TG O-16:0_18:0_22:4

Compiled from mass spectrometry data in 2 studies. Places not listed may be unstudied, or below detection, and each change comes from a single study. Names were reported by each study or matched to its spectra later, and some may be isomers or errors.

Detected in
* pancreatic tumor cancer cells (Mus musculus): 1 study
* bone marrow-derived macrophages (Mus musculus): 1 study

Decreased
* LPS plus IFNγ vs untreated [bone marrow-derived macrophages from mice]: 2.8-fold (n=4)